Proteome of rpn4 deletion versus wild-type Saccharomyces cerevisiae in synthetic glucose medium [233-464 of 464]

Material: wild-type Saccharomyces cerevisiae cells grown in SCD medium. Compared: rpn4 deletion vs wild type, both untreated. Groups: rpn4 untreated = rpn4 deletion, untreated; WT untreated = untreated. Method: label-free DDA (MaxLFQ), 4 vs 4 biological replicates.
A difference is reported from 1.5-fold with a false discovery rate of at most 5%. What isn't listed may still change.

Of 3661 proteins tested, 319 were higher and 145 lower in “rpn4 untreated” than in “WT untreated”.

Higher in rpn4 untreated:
CPR6 Peptidyl-prolyl cis-trans isomerase CPR6 [P53691]	2.2x
TY2A-C Transposon Ty2-C Gag polyprotein [P25383]	2.2x
CIT2 Citrate synthase, peroxisomal [P08679]	2.2x
MFB1 Mitochondrial F-box protein MFB1 [Q04922]	2.2x
SIL1 Nucleotide exchange factor SIL1 [Q08199]	2.2x
ACE2 Metallothionein expression activator [P21192]	2.2x
PHM8 Phosphate metabolism protein 8 [P40025]	2.2x
GLO1 Glyoxalase I [P50107]	2.1x
XKS1 Xylulose kinase [P42826]	2.1x
EMI2 Putative glucokinase-2 [Q04409]	2.1x
CYT2 Holocytochrome-c1 synthase [Q00873]	2.1x
NNR1 NAD(P)H-hydrate epimerase [P40165]	2.1x
SIS1 Protein SIS1 [P25294]	2.1x
TY1B-JR2 Transposon Ty1-JR2 Gag-Pol polyprotein [P47100]	2.1x
ERG1 Squalene epoxidase ERG1 [P32476]	2.1x
VTC3 Vacuolar transporter chaperone 3 complex subunit 3 [Q02725]	2.1x
FYV10 GID complex subunit 9 [P40492]	2.1x
CSG2 Mannosyl phosphorylinositol ceramide synthase regulatory protein CSG2 [P35206]	2.1x
INP52 Polyphosphatidylinositol phosphatase INP52 [P50942]	2x
PNC1 Nicotinamidase [P53184]	2x
PST1 Cell wall mannoprotein PST1 [Q12355]	2x
ALD2 Aldehyde dehydrogenase [NAD(P)+] 1 [P47771]	2x
ATG20 Autophagy-related protein 20 [Q07528]	2x
GID8 GID complex subunit 8 [P40208]	2x
KAR2 Endoplasmic reticulum chaperone BiP [P16474]	2x
APA2 Diadenosine 5',5'''-P1,P4-tetraphosphate phosphorylase 2 [P22108]	2x
SLM5 Asparagine--tRNA ligase, mitochondrial [P25345]	2x
SDH5 Succinate dehydrogenase assembly factor 2, mitochondrial [Q08230]	2x
ACH1 Acetyl-CoA hydrolase [P32316]	2x
SDH3 Succinate dehydrogenase [ubiquinone] cytochrome b subunit, mitochondrial [P33421]	2x
MMR1 Mitochondrial MYO2 receptor-related protein 1 [Q06324]	2x
STI1 Heat shock protein STI1 [P15705]	2x
TAZ1 Tafazzin [Q06510]	2x
CIS3 Cell wall mannoprotein CIS3 [P47001]	2x
ARA1 D-arabinose dehydrogenase [NAD(P)+] heavy chain [P38115]	2x
DOG2 2-deoxyglucose-6-phosphate phosphatase 2 [P38773]	2x
TY2B-DR3 Transposon Ty2-DR3 Gag-Pol polyprotein [Q07791]	2x
ZTA1 Probable quinone oxidoreductase [P38230]	2x
FMP25 Protein FMP25, mitochondrial [Q08023]	2x
LDH1 Lipid droplet hydrolase 1 [P38139]	2x
CBP4 Assembly factor CBP4 [P37267]	2x
SDH4 Succinate dehydrogenase [ubiquinone] cytochrome b small subunit, mitochondrial [P37298]	2x
GUT2 Glycerol-3-phosphate dehydrogenase, mitochondrial [P32191]	1.9x
ORM2 Protein ORM2 [Q06144]	1.9x
HER1 HMG2-induced ER-remodeling protein 1 [Q12276]	1.9x
LRE1 Laminarase-resistance protein LRE1 [P25579]	1.9x
LST8 Target of rapamycin complex subunit LST8 [P41318]	1.9x
YJR096W Uncharacterized oxidoreductase YJR096W [P47137]	1.9x
FES1 Hsp70 nucleotide exchange factor FES1 [P38260]	1.9x
YNL208W Uncharacterized protein YNL208W [P40159]	1.9x
ARF2 ADP-ribosylation factor 2 [P19146]	1.9x
YGR250C Uncharacterized RNA-binding protein YGR250C [P53316]	1.9x
FTH1 Iron transporter FTH1 [P38310]	1.9x
GOR1 Glyoxylate reductase 1 [P53839]	1.9x
TPS1 Alpha,alpha-trehalose-phosphate synthase [UDP-forming] 56 kDa subunit [Q00764]	1.9x
TY2B-C Transposon Ty2-C Gag-Pol polyprotein [P25384]	1.9x
IML2 Inclusion body clearance protein IML2 [P47031]	1.9x
MET14 Adenylyl-sulfate kinase [Q02196]	1.8x
NDI1 Rotenone-insensitive NADH-ubiquinone oxidoreductase, mitochondrial [P32340]	1.8x
FMP46 Putative redox protein FMP46, mitochondrial [P36141]	1.8x
KHA1 K(+)/H(+) antiporter 1 [P40309]	1.8x
HSP60 Heat shock protein 60, mitochondrial [P19882]	1.8x
CHS2 Chitin synthase 2 [P14180]	1.8x
AIM46 Altered inheritance of mitochondria protein 46, mitochondrial [P38885]	1.8x
HSP10 10 kDa heat shock protein, mitochondrial [P38910]	1.8x
PCS60 Oxalate--CoA ligase [P38137]	1.8x
GGA1 ADP-ribosylation factor-binding protein GGA1 [Q06336]	1.8x
YPS1 Aspartic proteinase 3 [P32329]	1.8x
COS8 Protein COS8 [P38723]	1.8x
YPR127W Putative pyridoxal reductase [Q06494]	1.8x
HAP5 Transcriptional activator HAP5 [Q02516]	1.8x
FRK1 Fatty acyl-CoA synthetase and RNA processing-associated kinase 1 [Q03002]	1.8x
MDJ1 DnaJ homolog 1, mitochondrial [P35191]	1.8x
TRR2 Thioredoxin reductase 2, mitochondrial [P38816]	1.8x
LSB1 LAS seventeen-binding protein 1 [P53281]	1.8x
RCN1 Calcipressin-like protein [P36054]	1.8x
MPM1 Mitochondrial peculiar membrane protein 1 [P40364]	1.8x
IZH1 ADIPOR-like receptor IZH1 [Q03419]	1.8x
MCR1 NADH-cytochrome b5 reductase 2 [P36060]	1.8x
MKK2 MAP kinase kinase MKK2/SSP33 [P32491]	1.8x
COS1/COS4/COS3/… Protein COS1 [P53822]	1.8x
PET112 Glutamyl-tRNA(Gln) amidotransferase subunit B, mitochondrial [P33893]	1.8x
SSD1 Protein SSD1 [P24276]	1.8x
TPS2 Trehalose-phosphatase [P31688]	1.8x
LSC2 Succinate--CoA ligase [ADP-forming] subunit beta, mitochondrial [P53312]	1.8x
TPK2 cAMP-dependent protein kinase type 2 [P06245]	1.8x
YMR315W Uncharacterized protein YMR315W [Q04869]	1.7x
PGC1 Phosphatidylglycerol phospholipase C [Q08959]	1.7x
RXT3 Transcriptional regulatory protein RXT3 [Q07458]	1.7x
PCL6 PHO85 cyclin-6 [P40038]	1.7x
RPM2 Ribonuclease P protein component, mitochondrial [Q02773]	1.7x
SSE1 Heat shock protein homolog SSE1 [P32589]	1.7x
HRT3 F-box protein HRT3 [Q12347]	1.7x
MCT1 Malonyl CoA-acyl carrier protein transacylase, mitochondrial [Q12283]	1.7x
PEP12 Syntaxin PEP12 [P32854]	1.7x
PET117 Protein PET117, mitochondrial [Q02771]	1.7x
FBP26 Fructose-2,6-bisphosphatase [P32604]	1.7x
NTA1 Protein N-terminal amidase [P40354]	1.7x
SDH7 Succinate dehydrogenase assembly factor 3, mitochondrial [Q04401]	1.7x
AHA1 Hsp90 co-chaperone AHA1 [Q12449]	1.7x
HCH1 Hsp90 co-chaperone HCH1 [P53834]	1.7x
JEM1 DnaJ-like chaperone JEM1 [P40358]	1.7x
MCD4 GPI ethanolamine phosphate transferase 1 [P36051]	1.7x
DAP2 Dipeptidyl aminopeptidase B [P18962]	1.7x
APE1 Vacuolar aminopeptidase 1 [P14904]	1.7x
YNL193W Uncharacterized protein YNL193W [P53870]	1.7x
KIN1 Serine/threonine protein kinase KIN1 [P13185]	1.7x
VHS3 Phosphopantothenoylcysteine decarboxylase subunit VHS3 [Q08438]	1.7x
YGR021W Probable transcriptional regulatory protein HAH1 [P53212]	1.7x
PRB1 Cerevisin [P09232]	1.7x
NCR1 NPC intracellular sterol transporter 1-related protein 1 [Q12200]	1.7x
CMK2 Calcium/calmodulin-dependent protein kinase II [P22517]	1.7x
ATG42 Vacuolar serine-type carboxypeptidase ATG42 [P38109]	1.7x
YHR112C Uncharacterized trans-sulfuration enzyme YHR112C [P38716]	1.7x
SSA2 Heat shock protein SSA2 [P10592]	1.7x
YLR326W Uncharacterized membrane protein YLR326W [Q06170]	1.7x
USA1 U1 SNP1-associating protein 1 [Q03714]	1.7x
MRS1 Mitochondrial RNA-splicing protein MRS1 [P07266]	1.7x
ALD4 Potassium-activated aldehyde dehydrogenase, mitochondrial [P46367]	1.7x
PRX1 Peroxiredoxin PRX1, mitochondrial [P34227]	1.6x
GRE3 NADPH-dependent aldose reductase GRE3 [P38715]	1.6x
GPD1 Glycerol-3-phosphate dehydrogenase [NAD(+)] 1 [Q00055]	1.6x
HPA3 D-amino-acid N-acetyltransferase HPA3 [P39979]	1.6x
ARI1 NADPH-dependent aldehyde reductase ARI1 [P53111]	1.6x
CMC2 COX assembly mitochondrial protein 2 [Q3E7A4]	1.6x
ERV29 ER-derived vesicles protein ERV29 [P53337]	1.6x
SOK1 Protein SOK1 [P40317]	1.6x
TY1B-PR1 Transposon Ty1-PR1 Gag-Pol polyprotein [P0C2I9]	1.6x
IDH2 Isocitrate dehydrogenase [NAD] subunit 2, mitochondrial [P28241]	1.6x
ERG3 Delta(7)-sterol 5(6)-desaturase ERG3 [P32353]	1.6x
APL1 AP-2 complex subunit beta [P27351]	1.6x
DAP1 Damage response protein 1 [Q12091]	1.6x
REE1 Regulation of enolase protein 1 [P40893]	1.6x
ATP11 Protein ATP11, mitochondrial [P32453]	1.6x
MMM1 Maintenance of mitochondrial morphology protein 1 [P41800]	1.6x
IDH1 Isocitrate dehydrogenase [NAD] subunit 1, mitochondrial [P28834]	1.6x
PUN1 Protein PUN1 [Q06991]	1.6x
AIM36 Altered inheritance of mitochondria protein 36, mitochondrial [Q03798]	1.6x
CMC1 COX assembly mitochondrial protein [P36064]	1.6x
THI6 Thiamine biosynthetic bifunctional enzyme [P41835]	1.6x
CIT1 Citrate synthase, mitochondrial [P00890]	1.6x
MPD1 Protein disulfide-isomerase MPD1 [Q12404]	1.6x
FRQ1 Calcium-binding protein NCS-1 [Q06389]	1.6x
MYO3 Myosin-3 [P36006]	1.6x
CRH1 Congo red hypersensitive protein 1 [P53301]	1.6x
MSD1 Aspartate--tRNA ligase, mitochondrial [P15179]	1.6x
IRC15 Increased recombination centers protein 15 [Q02733]	1.6x
YBR053C Uncharacterized protein YBR053C [P38235]	1.6x
MPC1 Mitochondrial pyruvate carrier 1 [P53157]	1.6x
SLT2 Mitogen-activated protein kinase SLT2/MPK1 [Q00772]	1.6x
UGO1 Mitochondrial fusion and transport protein UGO1 [Q03327]	1.6x
MIC12 MICOS complex subunit MIC12 [P38341]	1.6x
GFA1 Glutamine--fructose-6-phosphate aminotransferase [isomerizing] [P14742]	1.6x
PHO3 Constitutive acid phosphatase [P24031]	1.6x
RCN2 Regulator of calcineurin 2 [Q12044]	1.6x
YLR126C Putative glutamine amidotransferase YLR126C [Q12288]	1.6x
OSH6 Oxysterol-binding protein homolog 6 [Q02201]	1.6x
BUR6 Negative cofactor 2 complex subunit alpha [P40096]	1.6x
MRP8 Uncharacterized protein MRP8 [P35719]	1.6x
DUR1,2 Urea amidolyase [P32528]	1.6x
RRF1 Ribosome-recycling factor, mitochondrial [P38771]	1.6x
DCG1 Protein DCG1 [P32460]	1.6x
MST1 Threonine--tRNA ligase, mitochondrial [P07236]	1.6x
MSY1 Tyrosine--tRNA ligase, mitochondrial [P48527]	1.6x
TY1B-PL/TY1B-LR2 Transposon Ty1-PL Gag-Pol polyprotein [Q12414]	1.6x
SDH2 Succinate dehydrogenase [ubiquinone] iron-sulfur subunit, mitochondrial [P21801]	1.5x
YJR142W Uncharacterized protein YJR142W [P47173]	1.5x
PET10 Protein PET10 [P36139]	1.5x
GCV1 Aminomethyltransferase, mitochondrial [P48015]	1.5x
YIP5 Protein YIP5 [P53108]	1.5x
AIM41 Altered inheritance of mitochondria protein 41, mitochondrial [Q12032]	1.5x
ADP1 Probable ATP-dependent permease [P25371]	1.5x
COQ3 Ubiquinone biosynthesis O-methyltransferase, mitochondrial [P27680]	1.5x
YDR476C Uncharacterized protein YDR476C [Q03362]	1.5x
DLD3 D-2-hydroxyglutarate--pyruvate transhydrogenase DLD3 [P39976]	1.5x
JSN1 Protein JSN1 [P47135]	1.5x
YLR225C Uncharacterized SVF1-like protein YLR225C [Q05948]	1.5x
BNA5 Kynureninase [Q05979]	1.5x
GRX1 Glutaredoxin-1 [P25373]	1.5x
HSC82 ATP-dependent molecular chaperone HSC82 [P15108]	1.5x
TY1A-PR1/TY1A-A/TY1A-DR4/… Transposon Ty1-PR1 Gag polyprotein [P0CX58]	1.5x
MET17 Homocysteine/cysteine synthase [P06106]	1.5x
COQ5 2-methoxy-6-polyprenyl-1,4-benzoquinol methylase, mitochondrial [P49017]	1.5x
TY1B-MR1 Transposon Ty1-MR1 Gag-Pol polyprotein [Q04214]	1.5x
TAH11 Cell division cycle protein CDT1 [P47112]	1.5x
YFH7 ATP-dependent kinase YFH7 [P43591]	1.5x
HFD1 Fatty aldehyde dehydrogenase HFD1 [Q04458]	1.5x
RIB1 GTP cyclohydrolase-2 [P38066]	1.5x
MSS18 Protein MSS18 [P08593]	1.5x

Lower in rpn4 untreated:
RPN12 26S proteasome regulatory subunit RPN12 [P32496]	1.6x
RPL4A Large ribosomal subunit protein uL4A [P10664]	1.6x
LAM6 Membrane-anchored lipid-binding protein LAM6 [Q08001]	1.6x
PRE9 Proteasome subunit alpha type-3 [P23638]	1.6x
NOC3 Nucleolar complex-associated protein 3 [Q07896]	1.6x
HNM1 Choline transporter [P19807]	1.6x
RBA50 RNA polymerase II-associated protein RBA50 [Q04418]	1.6x
TUB4 Tubulin gamma chain [P53378]	1.6x
YPI1 Type 1 phosphatases regulator YPI1 [P43587]	1.6x
YGR283C Putative methyltransferase YGR283C [P53336]	1.6x
PAP2 Poly(A) RNA polymerase protein 2 [P53632]	1.6x
TSL1 Trehalose synthase complex regulatory subunit TSL1 [P38427]	1.6x
RPL22B Large ribosomal subunit protein eL22B [P56628]	1.6x
BMS1 Ribosome biogenesis protein BMS1 [Q08965]	1.6x
SRO9 RNA-binding protein SRO9 [P25567]	1.6x
HCA4 ATP-dependent RNA helicase HCA4 [P20448]	1.5x
YGK1 5'-deoxynucleotidase YGK1 [P53144]	1.5x
GLT1 Glutamate synthase [NADH] [Q12680]	1.5x
YLR287C Uncharacterized protein YLR287C [Q05881]	1.5x
RPN7 26S proteasome regulatory subunit RPN7 [Q06103]	1.5x
SUM1 Suppressor of mar1-1 protein [P46676]	1.5x
PUP3 Proteasome subunit beta type-3 [P25451]	1.5x
TIF3 Eukaryotic translation initiation factor 4B [P34167]	1.5x
PCT1 Choline-phosphate cytidylyltransferase [P13259]	1.5x
YTA6 Probable 26S proteasome subunit YTA6 [P40328]	1.5x
LTV1 Protein LTV1 [P34078]	1.5x
NOP7 Pescadillo homolog [P53261]	1.5x
SWI4 Regulatory protein SWI4 [P25302]	1.5x
BAP2 Leu/Val/Ile amino-acid permease [P38084]	1.5x
SAM3 S-adenosylmethionine permease SAM3 [Q08986]	1.5x
GSF2 Glucose-signaling factor 2 [Q04697]	1.5x
NOC4 Nucleolar complex protein 4 [Q06512]	1.5x
RPL35B/RPL35A Large ribosomal subunit protein uL29B [P0CX85]	1.5x
RPL30 Large ribosomal subunit protein eL30 [P14120]	1.5x
RPL43B/RPL43A Large ribosomal subunit protein eL43B [P0CX26]	1.5x
RPL17B Large ribosomal subunit protein uL22B [P46990]	1.5x
PRE8 Proteasome subunit alpha type-2 [P23639]	1.5x
RPT3 26S proteasome regulatory subunit 6B homolog [P33298]	1.5x
RNH70 RNA exonuclease 1 [P53331]	1.5x
UTP14 U3 small nucleolar RNA-associated protein 14 [Q04500]	1.5x
URK1 Uridine kinase [P27515]	1.5x
PRE3 Proteasome subunit beta type-1 [P38624]	1.5x
RPL15A Large ribosomal subunit protein eL15A [P05748]	1.5x